Danio rerio mrpl18 – Large ribosomal subunit protein uL18m

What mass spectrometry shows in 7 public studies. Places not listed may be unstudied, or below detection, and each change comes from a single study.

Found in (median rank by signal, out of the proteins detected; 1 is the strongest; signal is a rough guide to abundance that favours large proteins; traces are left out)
• ventricle; #2500 of 5000 (1 study)
• embryo; #2700 of 5700 (2 studies, 1600 to 3800)
• PAC2 cells; #3200 of 6400 (1 study)
• liver; #2900 of 5200 (1 study)
• larva; #3900 of 6000 (1 study)
• larval trunk; #4000 of 5700 (1 study)

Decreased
• zebrafish PAC2 embryonic cell line cultured cells; day 18 (early stationary phase) vs day 7 (mid-exponential phase): 1.6× (n=3)